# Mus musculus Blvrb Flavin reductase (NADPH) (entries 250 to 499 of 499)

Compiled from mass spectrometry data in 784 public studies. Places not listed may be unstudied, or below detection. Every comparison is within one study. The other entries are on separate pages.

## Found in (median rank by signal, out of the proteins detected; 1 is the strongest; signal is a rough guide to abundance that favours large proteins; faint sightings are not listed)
• MEF cells: #1900 of 5100 (1 study)
• Pfa1 cells: #1700 of 4100 (1 study)
• fetal liver HSPCs: #1700 of 3800 (1 study)
• colon epithelial cells: #2100 of 5800 (4 studies, 1800 to 2300)
• corpus callosum: #2000 of 5100 (2 studies, 1900 to 2000)
• neocortex: #2000 of 5100 (1 study)
• somites: #2400 of 7500 (1 study)
• B16-F10 cells: #2400 of 7400 (1 study)
• iKras PDAC cells: #2000 of 5100 (1 study)
• cortical thymic epithelial cells: #1600 of 2900 (1 study)
• tibialis anterior muscle: #1300 of 2000 (3 studies, 750 to 1400)
• pancreatic islets: #2200 of 5900 (5 studies, 1500 to 3900)
• primary myoblasts: #2000 of 5000 (2 studies, 1600 to 2500)
• MPC3 cells: #1500 of 2500 (1 study)
• hepatoma cells: #2700 of 8600 (1 study)
• small intestine epithelium: #2000 of 4200 (2 studies, 1600 to 2300)
• KPK cells: #1900 of 3700 (1 study)
• neural retina: #2400 of 6200 (2 studies, 2000 to 2900)
• blood progenitor cells: #2800 of 8300 (1 study)
• embryonic cerebral cortex: #2400 of 6200 (2 studies, 1700 to 3100)
• striatum: #2400 of 5700 (7 studies, 2100 to 3500)
• pancreatic cancer organoids: #2200 of 5100 (1 study)
• intestinal organoids: #2300 of 5300 (2 studies, 1600 to 3000)
• ML-1 cells: #2600 of 7000 (1 study)
• hematopoietic progenitor cells: #2600 of 6600 (1 study)
• intestinal epithelial cells: #2800 of 7300 (1 study)
• cortex: #2400 of 5400 (2 studies, 1800 to 3000)
• CD8+ T cells: #2800 of 7100 (6 studies, 2000 to 5000)
• MutuDC cells: #2600 of 6400 (1 study)
• spinal cord stem cell cultures: #2300 of 4900 (1 study)
• blastocyst: #2200 of 4400 (3 studies, 1100 to 2200)
• bone marrow monocytes: #2200 of 4100 (1 study)
• NSC-34 cells: #2800 of 6300 (1 study)
• CLU177 cells: #2300 of 4100 (1 study)
• hippocampal CA pyramidal cell layer: #2200 of 3800 (1 study)
• granulosa cells: #2000 of 3200 (1 study)
• head: #2700 of 5800 (1 study)
• naive CD4+ T cells: #2000 of 3100 (1 study)
• spleen T cells: #2100 of 3300 (1 study)
• hippocampal neurons: #3200 of 7300 (2 studies, 1600 to 4800)
• round spermatids: #2700 of 5200 (1 study)
• activated splenocytes: #2600 of 5000 (1 study)
• bone marrow neutrophils: #2400 of 4100 (2 studies, 2300 to 2500)
• embryo head: #3300 of 7400 (1 study)
• full-grown oocytes: #2500 of 4200 (1 study)
• retina: #2600 of 4500 (9 studies, middle half 1800 to 3100)
• ventral tegmental area: #2300 of 3200 (1 study)
• γδT17 cells: #3200 of 6100 (1 study)
• activated CD4+ T cells: #2800 of 4400 (1 study)
• bloodstream-form parasites (Trypanosoma brucei brucei with Mus musculus): #3000 of 5300 (1 study)
• embryo: #3100 of 5400 (2 studies, 2800 to 3500)
• podocytes: #3200 of 5500 (2 studies, 1200 to 5100)
• cortical neurons: #3400 of 6200 (4 studies, 3200 to 5400)
• hippocampal graft (Homo sapiens with Mus musculus): #4100 of 7600 (1 study)
• lymph node T cells: #3900 of 7000 (1 study)
• T cells: #4100 of 7400 (1 study)
• MIN6 cells: #3600 of 5600 (2 studies, 1800 to 5400)
• cytotoxic T cells: #3900 of 6600 (3 studies, 3600 to 4600)
• midbrain: #3500 of 5100 (1 study)
• colon epithelium (Mus musculus with Citrobacter rodentium): #3900 of 6300 (1 study)
• spermatocytes: #4100 of 7000 (1 study)
• Th2 cells: #4400 of 7200 (2 studies, 4200 to 4600)

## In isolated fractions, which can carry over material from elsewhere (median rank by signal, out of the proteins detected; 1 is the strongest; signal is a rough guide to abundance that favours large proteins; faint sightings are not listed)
• mesothelial cells, cytosol: #57 of 4200 (1 study)
• bone marrow-derived macrophages, culture medium: #40 of 1200 (1 study)
• blood serum, VLDL: #56 of 960 (1 study)
• gonadal white adipocytes, culture medium: #210 of 6900 (1 study)
• C2C12 cells, extracellular vesicles: #78 of 540 (1 study)
• liver, membranes: #240 of 3500 (1 study)
• hepatocytes, culture medium: #150 of 1400 (1 study)
• brain microvessels, microvascular fragments: #420 of 9100 (1 study)
• cancer-associated fibroblasts, culture medium: #270 of 3400 (1 study)
• bone marrow-derived macrophages, extracellular vesicles: #130 of 830 (1 study)
• small intestinal epithelial cells, cytosol: #330 of 4900 (1 study)
• lung, soluble fraction: #220 of 1900 (1 study)
• lung, nuclear extract: #450 of 7400 (1 study)
• kidney, nuclear extract: #470 of 7200 (1 study)
• bone marrow, cytoplasm: #480 of 7300 (1 study)
• blood serum, HDL: #140 of 610 (1 study)
• blood serum, depleted of abundant proteins: #240 of 1700 (2 studies, 210 to 270)
• astrocytes, culture medium: #360 of 3400 (1 study)
• mast cell intracellular traps, secretome: #130 of 440 (1 study)
• lung, insoluble fraction: #270 of 2000 (1 study)
• B16-F1 cells, extracellular vesicles: #240 of 1500 (1 study)
• bone marrow neutrophils, neutrophil extracellular traps: #470 of 4600 (1 study)
• liver, cytoplasm: #600 of 6600 (1 study)
• MIN6 cells, extracellular vesicles: #240 of 1100 (1 study)
• RAW264.7 cells, phagosomes: #430 of 2800 (1 study)
• cytotoxic T cells, extracellular vesicles: #350 of 1500 (1 study)
• MC38 cells, culture medium: #380 of 1800 (1 study)
• heart left ventricle, soluble fraction: #580 of 3800 (1 study)
• embryonic fibroblasts, cytoplasm: #420 of 2000 (1 study)
• cortical cultures, culture medium (Mus musculus with Human alphaherpesvirus 1): #480 of 2600 (1 study)
• cerebral cortex, cytosol: #880 of 8200 (1 study)
• 9091 pancreatic cancer cells, culture medium: #540 of 2700 (1 study)
• mesothelial cells, membranes: #810 of 6000 (1 study)
• liver, nuclear extract: #850 of 6500 (1 study)
• primary hepatocytes, culture medium: #570 of 2900 (1 study)
• hippocampus, cytosol: #990 of 7800 (1 study)
• bone marrow neutrophils, neutrophil extracellular traps (Mus musculus with SFTS virus): #740 of 4200 (1 study)
• heart, membranes: #810 of 4900 (1 study)
• liver, post-nuclear supernatant: #720 of 3800 (1 study)
• hepatic stellate cells, cytosol: #710 of 3100 (1 study)
• cortical cultures, culture medium: #640 of 2500 (1 study)
• 8661 pancreatic cancer cells, culture medium: #770 of 2600 (1 study)
• skeletal muscle, soluble fraction: #840 of 3100 (1 study)
• liver, extracellular matrix: #830 of 2800 (1 study)
• MH-S cells, extracellular vesicles: #1100 of 4300 (1 study)
• embryonic stem cells, nucleus: #1100 of 4200 (1 study)
• C2C12 cells, cytoplasm: #1500 of 6900 (1 study)
• bone marrow, membranes: #1700 of 8500 (1 study)
• cerebral cortex, synaptosomes: #1800 of 8100 (1 study)
• embryonic stem cells, chromatin: #1900 of 7900 (1 study)
• hippocampus, synaptosomes: #2300 of 8100 (1 study)

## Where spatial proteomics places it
• cytosol: E14TG2a cells, RAW264.7 cells
• cytoplasm: liver

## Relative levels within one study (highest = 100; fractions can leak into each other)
• right atrium 100, left atrium 96, right ventricle 42, left ventricle 39
• liver 100, kidney 34, brain 27
• lung 100, spleen 88, thymus 3, kidney 2
• blastocyst 100, 8-cell embryo 41, late 2-cell embryo 35, MII oocytes 26, down to late 1-cell embryo 16
• tendon 100, skeletal muscle 30, muscle-tendon junction 19
• cultured microglia 100, microglia 23, BV-2 cells 22
• cerebellum 100, cerebral cortex 34, hippocampus 32
• liver 100, kidney 49, brain 25
• spleen 100, bone marrow 96, liver 61, subcutaneous white adipose tissue 48, down to small intestine 6
• sciatic nerve 100, paw skin 58, dorsal spinal cord 52, dorsal root ganglion 46
• fractions of neural stem cells: cytosol 100, whole 54, nucleus 17
• fractions of 4T1 cells: small extracellular vesicles 100, large extracellular vesicles 28, 2800 g pellet 22, motile vesicles 10, down to blebbisomes 9

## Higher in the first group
• low-quality vs standard-quality feeder layer, medium at 6 h, in conditioned medium of lethally irradiated mouse 3T3-J2 fibroblast feeder cells: 1.6-fold (n=3)
• Eif4a1 knockout vs wild type, in splenic B cells from Cd23-cre mice activated for 24 h on CD40L-expressing feeder cells with IL-4: 1.7-fold (n=3)
• Myc knockout vs control, in splenic follicular B cells from mice, sorted and activated in culture with anti-IgM and IL-4 for 24 h: 1.6-fold (n=3)
• MYCi361 vs untreated, both activated, in primary B cells from mouse lymph nodes: 1.8-fold (n=3)
• TLR9 ligand added vs none, in Rock1 knockout B cells stimulated with anti-IgM and anti-CD40, in splenic CD23+ B cells from mice, purified and stimulated in vitro: 1.3-fold (n=4)
• blastocyst vs full-grown oocyte, in blastocysts from C57BL/6J female x PWK/PhJ male mice, cultured in vitro from 8-cell embryos vs full-grown oocytes of C57BL/6J female mice: quantified only in Blastocyst (n=2)
• mTOR inhibitor (5 days) vs normal E4.5, in single pre-implantation mouse embryos: 1.6-fold (n=4)
• L-carnitine vs none, both under mTOR inhibitor for 2 days, in single pre-implantation mouse embryos: 1.7-fold (n=5)
• 5 days after Trypanosoma brucei brucei infection vs before infection, in control Black mice, in blood plasma of C57BL/6 (Black) mice: 2.8-fold (n=4)
• 5 days after Trypanosoma brucei brucei infection vs before infection, in haptoglobin-knockout mice, in blood plasma of haptoglobin-knockout mice: 5.8-fold (n=4)
• malaria-associated ARDS at 7 days post-infection vs uninfected control, in serum of adult male DBA/2 mice: 2.9-fold (n=4)
• Compound 27 Elovl1 inhibitor (5 days) vs vehicle, in cytoplasmic fraction of bone marrow cells from INR leukemic mice co-cultured with bone marrow endothelial cells: 1.8-fold (n=3)
• Ant2 knockout vs wild type, in CD8 T cells from spleen of mice: 1.7-fold (n=5)
• treated vs untreated, in distal colon of mice: 1.5-fold (n=8)
• day 3 vs day 0 of reprogramming, CYLD-deficient, in mouse embryonic fibroblasts and early iPSC colonies during reprogramming with Yamanaka factors: 2.1-fold (n=3)
• Lonp1 siRNA knockdown (48 h) vs non-targeting siRNA, in immortalized mouse embryonic fibroblasts: 3.3-fold (n=3)
• 50 nM rapamycin (40 h) vs DMSO in Ctu1 knockout cells, in mouse EPP2 pancreatic cancer cells with doxycycline-induced Cas9: 1.5-fold (n=5)
• COX10 knockout vs wild type, in gastrocnemius muscle of adult male mice: 1.5-fold (n=3)
• 48 h vs 0 h, in mouse embryonic stem cell-derived gastruloids: 2.2-fold (n=3)
• 72 h vs 0 h, in mouse embryonic stem cell-derived gastruloids: 1.6-fold (n=3)
• medium from Atg7 knockout adipocytes vs medium from wild type adipocytes, both on high-fat diet, in medium conditioned for 24 h by gonadal white adipose tissue adipocytes from high-fat-diet-fed mice: 2.8-fold (n=4)
• heterozygous Chchd10 mutant knock-in vs wild type, in heart tissue of mice: 2.1-fold (n=4)
• hypoxia (10% O2) 48 h vs normoxia, in mouse HL-1 cardiomyocyte cells: 2.7-fold (n=3)
• day 4 neutrophils vs day 0 progenitors, control cells, in neutrophils differentiated from mouse Hoxb8 cells for 4 days vs mouse Hoxb8 cell-derived progenitors, before differentiation: 64-fold (n=3)
• LPS (24 h) vs untreated, in wild type cells, in immortalized adult-derived mouse microglial (IMG) cells: 2.2-fold (n=3)
• LPS (24 h) vs untreated, in Kdm5b knockout cells, in immortalized adult-derived mouse microglial (IMG) cells: 2.1-fold (n=3)
• Pam3CSK4 (100 ng/mL, 6 h) vs untreated, in immortalized bone-marrow-derived macrophages from mice: 1.6-fold (n=3)
• Pam3CSK4 priming then transfected Kdo2-lipid A vs untreated, in immortalized bone-marrow-derived macrophages from mice: 1.9-fold (n=3)
• Pam3CSK4 priming then transfected lipid IVa vs untreated, in immortalized bone-marrow-derived macrophages from mice: 1.6-fold (n=3)
• ethanol vs untreated, in Bbs4 knockout cells, in mouse kidney medullary (KM) cells: quantified only in Bbs4 KO EtOH (n=3)
• Slc33a1 knockout with empty vector vs Slc33a1 cDNA add-back, in Slc33a1 knockout KPK mouse lung cancer cells: 1.4-fold (n=3)
• postnatal day 30 vs postnatal day 1, wild type, in whole lenses of postnatal day 30 C57BL/6J mice vs whole lenses of postnatal day 1 C57BL/6J mice: 1.4-fold (n=3)
• AML1-ETO-driven vs MLL-AF9-driven leukemia, in leukemia stem cell-enriched GFP+Kit+ bone marrow cells from mice transplanted with LSK cells transduced with an oncogene: 2.2-fold (n=4)
• Slc6a6 (TauT) knockout vs wild type, in Lin-negative leukemia stem cells sorted from spleens of leukemic mice: 1.6-fold (n=5)
• hepatocyte-specific HyD-LIR-Venus expression (Alb-Cre) vs HyD-LIR flox/flox control without Cre, in livers of 5-week-old HyD-LIR flox/flox mice: 4.5-fold
• NPLC0393 vs no NPLC0393, both with CCl4, in liver of male C57BL/6 mice: 1.4-fold (n=3)
• hepatocyte-specific Atg7 knockout vs control, in cytoplasmic fraction of livers from 3-month-old C57BL/6 mice: 6.4-fold
• hepatocyte Atg7 knockout with p62 S351A vs control, in cytoplasmic fraction of livers from 3-month-old C57BL/6 mice: 4-fold
• p62 S351A knock-in vs control, in cytoplasmic fraction of livers from 3-month-old C57BL/6 mice: 1.7-fold
• with gut microbiota vs germ-free, both fed high oleic safflower oil diet, in liver of mice: 1.6-fold (n=5)
• Neisseria OMVs (50 µg/mL, 24 h) vs PBS, in mouse macrophages in culture: 1.8-fold (n=3)
• day 21 vs day 7 of osteogenic differentiation, in matrix vesicles isolated from extracellular matrix of MC3T3-E1 mouse osteoblast cultures: 1.4-fold (n=3)
• tirapazamine-resistant subline (kept in 5 µM tirapazamine) vs parental line, in mouse MH22a hepatoma cells: 1.6-fold (n=3)
• lean-mouse adipocyte EVs (ultracentrifugation) vs vehicle, in SILAC heavy-labelled mouse MIN6 insulinoma cells: 1.6-fold (n=4)
• obese-mouse adipocyte EVs (ultracentrifugation) vs vehicle, in SILAC heavy-labelled mouse MIN6 insulinoma cells: 1.5-fold (n=4)
• 4F mini-oocytes (day 21) vs in vivo fully grown oocytes, in oocyte-like cells (mini-oocytes) induced in culture from mouse embryonic stem cells vs fully grown oocytes collected from ovaries of mice: 10-fold (n=3)
• 8F mini-oocytes (day 21) vs in vivo fully grown oocytes, in oocyte-like cells (mini-oocytes) induced in culture from mouse embryonic stem cells vs fully grown oocytes collected from ovaries of mice: 8.6-fold (n=3)
• Mettl9 knockout vs wild type, in neural stem cells differentiated in culture from mouse E14 embryonic stem cells: 1.5-fold (n=3)
• postnatal day 15 vs day 10, in oocytes isolated from mouse ovaries: 2.3-fold (n=6)
• siRNA knockdown vs negative control siRNA, in cultured NG2-positive pericytes from mouse skin: 1.7-fold (n=3)
• Psmb7 knockout vs ROSA control knockout, both stimulated with LPS, in RAW264.7-Dox-Cas9 mouse macrophage cells with Cas9 induced by doxycycline: 1.5-fold (n=3)
• round spermatids vs late diplotene spermatocytes, in sorted male germ cells from mouse testis: 3.5-fold (n=3)
• early pachytene vs zygotene spermatocytes, in sorted male germ cells from mouse testis: 2.6-fold (n=3)
• retinoic acid (36 h) vs untreated, in in vitro cultured undifferentiated spermatogonia from mouse testis: 1.5-fold (n=3)
• human aromatase overexpression (AROM+) vs wild type, in testis of 11-month-old male mice: 3.5-fold (n=3)
• NHWD870 (4 mg/kg, 3 weeks) vs untreated, in testis of six-week-old male C57 mice: 1.4-fold (n=3)
• proximal tubule megalin deletion vs Cre-negative control, before cardiac arrest and CPR, in 24 h urine collections from adult LRP2(fl/fl);apoE-Cre mice: 3.4-fold (n=2)

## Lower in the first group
• high-fat diet vs regular chow diet, 6 months, in aorta of Ldlr-deficient mice: 1.7-fold (n=4)
• LPS + IL-4 stimulation vs naive, in primary B cells from mouse lymph nodes, activated in culture: 2.2-fold (n=3)
• activated vs naive, in primary B cells from mouse lymph nodes: 2.7-fold (n=3)
• LPS and IL-4 (24 h) vs naive, in CD19+ B cells sorted from lymph nodes of adult C57BL/6 mice: 2.4-fold (n=3)
• anti-CD40 (40 h) vs naive, in B cells purified from lymph nodes of adult C57BL/6 mice: 1.6-fold (n=3)
• anti-CD40 + IL-4 (40 h) vs naive, in B cells purified from lymph nodes of adult C57BL/6 mice: 2.9-fold (n=3)
• anti-IgM (40 h) vs naive, in B cells purified from lymph nodes of adult C57BL/6 mice: 4-fold (n=3)
• anti-IgM + anti-CD40 (40 h) vs naive, in B cells purified from lymph nodes of adult C57BL/6 mice: 4.6-fold (n=3); this study has 2 more such comparisons
• 12 days after Trypanosoma brucei brucei infection vs before infection, in haptoglobin-knockout mice, in blood plasma of haptoglobin-knockout mice: 2.2-fold (n=3)
• GATA-2 -77 enhancer mutant vs wild type, in FACS-sorted blood progenitor cells from mice: 5.3-fold (n=3)
• adenine-induced chronic kidney disease vs control diet, both vehicle-treated, in blood serum of adult male C57BL/6JCrl mice: 1.7-fold (n=5)
• Candida albicans infection (5 days) vs PBS injection, in flow-sorted bone marrow neutrophils of adult mice: 2.6-fold (n=3)
• leukemia with homozygous mutant IL7R vs control pro/pre-B cells, in sorted CD45-intermediate B220-intermediate IgM-negative pro- and pre-B cell precursors from bone marrow of mice: 16-fold (n=3)
• CD3/CD28 stimulation for 48 h vs not stimulated, Foxk1 knockout, in CD8+ T cells from wild-type mice: 2.2-fold (n=4)
• neonatal vs normal-hearing adult, in cochleae of male BALB/c mice vs cochleae of adult male BALB/c mice: 3-fold (n=3)
• DSS colitis day 80 vs healthy, in decellularized extracellular matrix of colon from mice: 2.7-fold (n=5)
• wild-type C. rodentium-attached cells (6 dpi) vs uninfected, in EpCAM+ colonic epithelial cells sorted from distal colon of C57BL/6 mice: 2.7-fold (n=3)
• CRM12 C. rodentium-attached cells (6 dpi) vs uninfected, in EpCAM+ colonic epithelial cells sorted from distal colon of C57BL/6 mice: 3.2-fold (n=3)
• CYLD-deficient vs wild-type, day 4 of reprogramming, in mouse embryonic fibroblasts and early iPSC colonies during reprogramming with Yamanaka factors: 1.6-fold (n=3)
• serum/LIF steady state vs 2iL ground state, in mouse E14Tg2a embryonic stem cells: 2.7-fold (n=3)
• epiblast-like stem cells (72 h) vs 2iL ground state, in mouse E14Tg2a embryonic stem cells: 2.7-fold (n=3)
• 2iL to serum/LIF for 1 day vs 2iL, in mouse E14Tg2a embryonic stem cells: 2.1-fold (n=3)
• 2iL to serum/LIF for 3 days vs 2iL, in mouse E14Tg2a embryonic stem cells: 2.8-fold (n=3)
• 2iL to serum/LIF for 7 days vs 2iL, in mouse E14Tg2a embryonic stem cells: 2.2-fold (n=3)
• 120 h vs 0 h, in mouse embryonic stem cell-derived gastruloids: 2-fold (n=3)
• extracellular lipid IVa vs extracellular Kdo2-lipid A (1 ng/mL, 24 h), in immortalized bone-marrow-derived macrophages from mice: 1.6-fold (n=3)
• wild-type Citrobacter rodentium infection vs uninfected, in intestinal epithelial cells isolated from the colon of mice: 2-fold (n=2)
• postnatal day 1 vs embryonic day 15.5, wild type, in whole lenses of postnatal day 1 C57BL/6J mice vs whole lenses of embryonic day 15.5 C57BL/6J mice: 1.8-fold (n=3)
• DEN-induced tumor vs saline-treated liver, in mitochondria isolated from liver of adult C3H/HeJ mice: 2.3-fold (n=8)
• DEN-induced tumor vs nontumor tissue of DEN-treated mice, in mitochondria isolated from liver of adult C3H/HeJ mice: 1.9-fold (n=9)
• Apc/Smad4 intestinal cancer cachexia vs wild-type littermates, males, in liver of C57BL/6N-background mice: 1.4-fold (n=2)
• CCl4 vs olive oil control, in liver of male C57BL/6 mice: 1.6-fold (n=3)
• MYC-driven hepatocellular carcinoma (MYC on) vs normal liver (MYC off), in liver of LAP-tTA/tetO-MYC mice: 3.7-fold (n=9)
• high-fat diet vs normal chow diet, in liver of adult male C57BL/6J mice: 1.6-fold (n=2)
• p62 S351A knock-in vs p62 wild type, both with hepatocyte Atg7 knockout, in cytoplasmic fraction of livers from 3-month-old C57BL/6 mice: 1.7-fold
• p62 T352A knock-in vs p62 wild type, both with hepatocyte Atg7 knockout, in cytoplasmic fraction of livers from 3-month-old C57BL/6 mice: 5.8-fold
• osmotic stress (sucrose 450 mosm/L, 24 h) vs control medium, both Bpgm knockdown, in mouse embryonic fibroblast (MEF) cells: 1.7-fold (n=5)
• APP NL-G-F knock-in vs wild type, 12 months old, in CD11b-positive microglia isolated from cerebrum of mice: 1.8-fold (n=3)
• RNF185 shRNA knockdown vs empty pLKO vector control, in mouse prostate cancer MPC3 cells: 1.7-fold (n=3)
• single LPS stimulation (6 h) vs untreated, in serum-free culture medium (secretome) of mouse RAW264.7 macrophages: 2.3-fold (n=4)
• zygotene vs leptotene spermatocytes, in sorted male germ cells from mouse testis: 3.5-fold (n=3)

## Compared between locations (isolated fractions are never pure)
• MoVes vs small EVs, in extracellular vesicles from mouse 4T1 breast cancer cells: 7.5-fold lower (n=3)
• CD11b-high vs CD11b-low precursors, both from control mice, in Mus musculus bone marrow monocytes: 1.5-fold higher (n=4)
• isolated brain endothelial cells vs full brain tissue, in Mus musculus: 1.6-fold higher (n=4)
• GFP-positive interneurons vs GFP-negative cells, both from sham mice, in Mus musculus: quantified only in Sham GFP- (n=6)
• BFP-positive vs reporter-negative cells, in FACS-sorted cells from mouse embryonic stem cell-derived gastruloids: 3.1-fold higher (n=3)
• RFP-positive vs reporter-negative cells, in FACS-sorted cells from mouse embryonic stem cell-derived gastruloids: 1.7-fold higher (n=3)
• kidney vs brain, in Mus musculus: 1.9-fold higher (n=2)
• kidney vs liver, ZT4, in Mus musculus nuclear extract: 2.1-fold higher (n=3)
• kidney vs liver, ZT7, in Mus musculus nuclear extract: 1.8-fold higher (n=3)
• kidney vs liver, ZT10, in Mus musculus nuclear extract: 2.1-fold lower (n=3)
• left atrium vs left ventricle, in heart tissue of mice: 2.1-fold higher (n=3)
• lobule layer 8 vs lobule layer 1, in hepatocytes sorted by CD73 and E-cadherin from mouse liver: 5.2-fold lower (n=5)
• liver vs brain, in Mus musculus: 3.7-fold higher (n=2)
• liver vs brain, in Mus musculus: 3.9-fold higher (n=2)
• lung vs kidney, in Mus musculus: 48-fold higher (n=3)
• lung vs liver, in Mus musculus membranes: 2.5-fold lower (n=3)
• lung vs liver, ZT7, in Mus musculus nuclear extract: 4.1-fold higher (n=3)
• nucleus vs whole cell input, in mouse neural stem cells: 3.3-fold lower (n=4)
• nucleus vs cytosol, in mouse neural stem cells: 6.1-fold lower (n=4)
• preCFU-E vs preMegE, both wild type, in Mus musculus: 3.2-fold higher (n=3)
• right atrium vs right ventricle, in heart tissue of mice: 2-fold higher (n=3)
• epithelial cell-enriched fraction vs whole jejunum tissue, in Mus musculus: 2-fold lower (n=9)
• tendon vs central muscle, in soleus muscle of mice, dissected into parts: 3.8-fold higher (n=4)
• tendon vs muscle-tendon junction, in soleus muscle of mice, dissected into parts: 4.7-fold higher (n=4)
• thymus vs spleen, in Mus musculus: 33-fold lower (n=3)